**Toxoplasma gondii TGGT1_291680 – Sec23/Sec24 trunk domain-containing protein**

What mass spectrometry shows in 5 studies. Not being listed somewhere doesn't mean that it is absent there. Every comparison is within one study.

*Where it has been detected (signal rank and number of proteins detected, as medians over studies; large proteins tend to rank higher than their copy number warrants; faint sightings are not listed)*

* tachyzoites | rank 480 of 4400 (3 studies, 430 to 520)
* cultured cells | rank 460 of 2600 (1 study)

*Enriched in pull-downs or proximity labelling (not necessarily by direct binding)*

* SDHB-HA pull-down vs QCR2-HA pull-down — anti-HA immunoprecipitations from Toxoplasma gondii tachyzoites — 3.6× (n=4)